**Left (contralateral) brain hemisphere of neonatal rats after hypoxia–ischemia versus sham surgery**

On postnatal day 7, Wistar rat pups had the right common carotid artery tied and were then kept in 8% oxygen for 90 minutes (the Vannucci model); sham pups had the neck opened without ligation and stayed in room air. Both groups received vehicle injections, and brains were perfused, fixed and sampled about three days later. The left hemisphere is exposed to the low oxygen but keeps its blood supply, so it usually escapes infarction.

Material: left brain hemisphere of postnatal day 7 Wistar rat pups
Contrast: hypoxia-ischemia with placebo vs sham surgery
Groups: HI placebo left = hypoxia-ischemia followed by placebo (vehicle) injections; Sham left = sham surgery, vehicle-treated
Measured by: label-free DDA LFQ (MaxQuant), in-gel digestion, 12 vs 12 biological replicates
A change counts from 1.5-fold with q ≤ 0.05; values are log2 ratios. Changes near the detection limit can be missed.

Of 3309 proteins tested, 4 were higher and none lower in “HI placebo left” than in “Sham left”.

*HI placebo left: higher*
Hmgcs2 (Hydroxymethylglutaryl-CoA synthase, mitochondrial): +1.0, 12/12 agree; Igsf21 (Immunoglobulin superfamily member 21): +0.9, 12/12 agree; Prnp (Major prion protein): +0.7, 12/12 agree; P08932 (T-kininogen 2): +0.6, 12/12 agree.

Few proteins pass the test on this side. They include the mitochondrial ketogenic enzyme Hmgcs2 and T-kininogen, an acute-phase plasma protein in rats. Both may reflect systemic stress after the insult rather than local tissue damage.